== Effect of 5-day ELOVL1 inhibition on the cytoplasmic proteome of leukemic mouse bone marrow cells on endothelial co-culture (rows 1–235 of 1413) ==

Bone marrow cells from mice with Idh1 R132H, Npm1c and Nras G12D mutations were co-cultured on bone marrow endothelial cells. They were treated for 5 days with 10 µM Compound 27 or DMSO. Compound 27 blocks ELOVL1, the very-long-chain fatty acid elongase feeding sphingomyelin synthesis. The study reports that Nras-mutant leukemia cells depend on this pathway to build lipid rafts.

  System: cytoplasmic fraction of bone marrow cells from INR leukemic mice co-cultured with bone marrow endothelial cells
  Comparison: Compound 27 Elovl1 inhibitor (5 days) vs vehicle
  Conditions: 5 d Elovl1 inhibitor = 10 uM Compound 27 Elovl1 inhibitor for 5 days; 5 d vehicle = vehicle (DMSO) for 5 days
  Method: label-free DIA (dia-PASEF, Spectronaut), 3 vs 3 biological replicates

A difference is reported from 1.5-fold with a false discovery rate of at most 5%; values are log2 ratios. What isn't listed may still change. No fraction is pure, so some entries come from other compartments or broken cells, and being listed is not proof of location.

Of 7933 proteins tested, 848 were higher and 565 lower in “5 d Elovl1 inhibitor” than in “5 d vehicle”.

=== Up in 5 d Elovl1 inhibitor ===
gene	log2 ratio	consistent replicates
Acod1	+4.4	3/3
Il1b	+3.7	3/3
Slc7a8	+3.5	3/3
Hpgds	+3.5	3/3
Cd14	+3.3	3/3
Card11	+3.2	3/3
Arg1	+3.1	3/3
Mmp12	+3.0	3/3
Mmp13	+3.0	3/3
Bank1	+2.9	3/3
Ca2	+2.8	3/3
Ckb	+2.8	3/3
Alcam	+2.8	3/3
Hck	+2.7	3/3
Rnd3	+2.7	3/3
Clec6a	+2.7	3/3
Lilrb4a	+2.6	3/3
Il1rn	+2.6	3/3
Rgl1	+2.6	3/3
Plxna1	+2.5	3/3
Ifit2	+2.5	3/3
Nufip1	+2.5	3/3
Ifit3	+2.3	3/3
Itgax	+2.3	3/3
Pilrb2	+2.3	3/3
Shtn1	+2.3	3/3
Mpeg1	+2.2	3/3
Serpine1	+2.2	3/3
Oasl2	+2.2	3/3
Traf1	+2.1	3/3
Phf11	+2.1	3/3
Iigp1	+2.1	3/3
Slfn1	+2.0	3/3
Vcam1	+2.0	3/3
Ifit1	+2.0	3/3
Gpnmb	+2.0	3/3
Plekhm3	+2.0	3/3
Gas7	+2.0	3/3
Serinc3	+1.9	3/3
Tmem176b	+1.9	3/3
Cdk18	+1.9	3/3
C1qtnf6	+1.9	3/3
Dab2	+1.9	3/3
Isg15	+1.9	3/3
Clec4e	+1.9	3/3
Arhgap22	+1.9	3/3
Itga2	+1.8	3/3
Lipa	+1.8	3/3
Ccnd1	+1.8	3/3
Lpl	+1.8	3/3
Fabp4	+1.8	3/3
Irf5	+1.8	3/3
Nceh1	+1.8	3/3
Tgm2	+1.8	3/3
F11r	+1.8	3/3
C3	+1.8	3/3
Tnfsf9	+1.8	3/3
Trim36	+1.7	3/3
Grap2	+1.7	3/3
Plvap	+1.7	3/3
Prkcb	+1.7	3/3
Cd68	+1.7	3/3
Enpp5	+1.7	3/3
Anpep	+1.7	3/3
Pxdn	+1.7	3/3
Marcks	+1.7	3/3
Lrrc58	+1.7	3/3
Nos2	+1.7	3/3
Serpinb2	+1.7	3/3
Pbx1	+1.7	3/3
Rtp4	+1.7	3/3
Slfn2	+1.6	3/3
Flrt2	+1.6	3/3
Parvb	+1.6	3/3
Procr	+1.6	3/3
Tmem176a	+1.6	3/3
C1qc	+1.6	3/3
Mcam	+1.6	3/3
P2rx4	+1.6	3/3
Cd300ld3	+1.6	3/3
Mmp14	+1.6	3/3
Evi2a	+1.6	3/3
Irak2	+1.6	3/3
Lpxn	+1.6	3/3
Plau	+1.6	3/3
Pdcd2l	+1.6	3/3
Aif1	+1.6	3/3
Herc6	+1.6	3/3
Ifitm3	+1.5	3/3
Ifitm2	+1.5	3/3
Relb	+1.5	3/3
Ckmt1	+1.5	3/3
Nek6	+1.5	3/3
Pcdha4/Pcdhga4	+1.5	3/3
Icam1	+1.5	3/3
Hpx	+1.5	3/3
Fnip2	+1.5	3/3
Fcgr1	+1.5	3/3
Cd180	+1.5	3/3
Ptgs2	+1.5	3/3
Cd33	+1.5	3/3
Cdk14	+1.5	3/3
Plxnd1	+1.5	3/3
Fabp3	+1.5	3/3
Evl	+1.5	3/3
Mfap3	+1.5	3/3
Cyba	+1.5	3/3
Rdh5	+1.5	3/3
Renbp	+1.5	3/3
Srxn1	+1.5	3/3
Fcer1g	+1.5	3/3
Pik3r5	+1.5	3/3
Ikbke	+1.5	3/3
Reps2	+1.5	3/3
C5ar1	+1.5	3/3
Ptprj	+1.5	3/3

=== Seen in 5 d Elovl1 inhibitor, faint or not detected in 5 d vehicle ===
gene	replicates detected
Eng	3/3
Inhba	3/3
Cd74	3/3

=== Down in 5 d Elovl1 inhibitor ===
symbol	log2 ratio	consistent replicates
Thy1	-2.7	3/3
Mrc2	-2.6	3/3
Kif17	-2.5	3/3
Matk	-2.2	3/3
Hpgd	-2.2	3/3
Rps6ka2	-1.9	3/3
Gpc1	-1.8	3/3
Idh2	-1.8	3/3
S100a9	-1.8	3/3
Agbl5	-1.7	3/3
Muc13	-1.7	3/3
Fbp1	-1.7	3/3
Pdcd4	-1.6	3/3
Syn3	-1.5	3/3
Svip	-1.5	3/3
Sgip1	-1.5	3/3
Aldh1b1	-1.5	3/3
Cryab	-1.5	3/3
Sort1	-1.5	3/3
Aldh2	-1.5	3/3
Tst	-1.5	3/3
Isg20l2	-1.4	3/3
Echs1	-1.4	3/3
Col25a1	-1.4	3/3
Apbb1	-1.3	3/3
Nudt8	-1.3	3/3
Zc3h6	-1.3	2/2
Rab44	-1.3	3/3
Cenpu	-1.3	3/3
Cdk19	-1.3	3/3
Pycr1	-1.3	3/3
Fbxo7	-1.2	3/3
Harbi1	-1.2	3/3
Sdhaf2	-1.2	3/3
Adgrg3	-1.2	3/3
Khdrbs1	-1.2	3/3
Cdc40	-1.2	3/3
Cenpv	-1.2	3/3
Rsbn1	-1.1	3/3
Bpifc	-1.1	2/2
Mgme1	-1.1	3/3
Dgki	-1.1	3/3
Cbx2	-1.1	3/3
Cbx4	-1.1	3/3
Mtus1	-1.1	3/3
Kctd1	-1.1	3/3
Rbm41	-1.1	3/3
Fahd2a	-1.1	3/3
Ptprf	-1.1	3/3
Coq9	-1.1	3/3
Psrc1	-1.1	3/3
Rnf169	-1.1	3/3
Ccdc117	-1.1	3/3
Enpp1	-1.1	3/3
Tjp3	-1.1	3/3
Dcaf17	-1.1	3/3
Smarcal1	-1.1	3/3
Znf609	-1.1	3/3
Selplg	-1.1	3/3
Parp2	-1.1	3/3
Gas2	-1.1	2/2
Sytl1	-1.1	3/3
Ssbp2	-1.1	3/3
Tnik	-1.0	3/3
Rexo4	-1.0	3/3
Pdcd7	-1.0	3/3
Lcorl	-1.0	3/3
Zc4h2	-1.0	3/3
Ess2	-1.0	3/3
Idh3a	-1.0	3/3
Dync2li1	-1.0	3/3
Eif4ebp1	-1.0	3/3
Pspc1	-1.0	3/3
Hacl1	-1.0	3/3
Nsun5	-1.0	3/3
Meak7	-1.0	3/3
Sema6b	-1.0	3/3
Psmc3ip	-1.0	3/3
Gstm7	-1.0	3/3
Gstm4	-1.0	3/3
Spty2d1	-1.0	3/3
Spout1	-1.0	3/3
Gsta4	-1.0	3/3
Dimt1	-1.0	3/3
Rps6ka5	-1.0	3/3
Sla2	-1.0	3/3
Rbm33	-1.0	3/3
Slirp	-1.0	3/3
Slc22a4	-1.0	3/3
Gon7	-1.0	3/3
Abhd17b	-1.0	3/3
Msh6	-1.0	3/3
Slc2a3	-1.0	3/3
Zcchc8	-1.0	3/3
Pcbd1	-0.9	3/3
Acss1	-0.9	3/3
Vrk1	-0.9	3/3
Ppie	-0.9	3/3
Pcif1	-0.9	3/3
Hoxb9	-0.9	3/3
Rnaseh2b	-0.9	3/3
Rnaseh2a	-0.9	3/3
Deptor	-0.9	3/3
Sh2d5	-0.9	3/3
Fan1	-0.9	3/3
Abraxas1	-0.9	3/3
Pold4	-0.9	3/3
Pcmtd2	-0.9	3/3
Ddb2	-0.9	3/3
Thyn1	-0.9	3/3
Srbd1	-0.9	3/3
Map2k6	-0.9	3/3
Cmss1	-0.9	3/3
Hmces	-0.9	3/3
Gatm	-0.9	3/3
Med14	-0.9	3/3

Inflammatory myeloid proteins dominate the increases, including Acod1, Il1b, Cd14, Arg1, Mmp12, Hck and Itgax, along with interferon-induced Ifit2, Ifit3 and Oasl2. Several mitochondrial enzymes (Aldh2, Idh2, Echs1) fall. Because the culture is a mixture of leukemic, myeloid and endothelial cells, and vehicle cultures drift partly the same way with time, much of this likely reflects a change in which cells survive rather than regulation within one cell type.